Zea mays LOC100282847 (UDP-glucose 6-dehydrogenase)

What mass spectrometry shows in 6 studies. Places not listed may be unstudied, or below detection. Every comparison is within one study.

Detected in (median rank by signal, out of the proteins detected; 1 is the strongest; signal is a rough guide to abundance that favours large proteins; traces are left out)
* leaf [no. 62 of 1500 (1 study)]
* root (Zea mays with Herbaspirillum seropedicae) [no. 150 of 1000 (1 study)]
* root [no. 280 of 1000 (4 studies, 170 to 480)]
* callus [no. 460 of 1400 (1 study)]
* embryo [no. 950 of 1700 (1 study)]

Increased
* callus induced from immature embryo (one month) vs immature embryo — callus induced in culture from immature zygotic embryos of maize Tuxpeño VS-535 vs immature zygotic embryos of maize Tuxpeño VS-535 — 2.9× (n=3)
* callus induced from mature embryo (one month) vs mature embryo — callus induced in culture from mature zygotic embryos of maize Tuxpeño VS-535 vs mature zygotic embryos of maize Tuxpeño VS-535 — 1.5× (n=3)
* mature embryo vs immature embryo — mature zygotic embryos of maize Tuxpeño VS-535 vs immature zygotic embryos of maize Tuxpeño VS-535 — 2× (n=3)
* Herbaspirillum seropedicae HRC54 inoculation vs uninoculated — roots of maize seedlings (var. Dekalb 7815) grown in CaCl2 solution — 1.6× (n=3)

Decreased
* PEG osmotic stress vs control in sensitive line — leaves of popcorn maize seedlings of the osmotic-sensitive inbred line 1877-3 — 1.7× (n=3)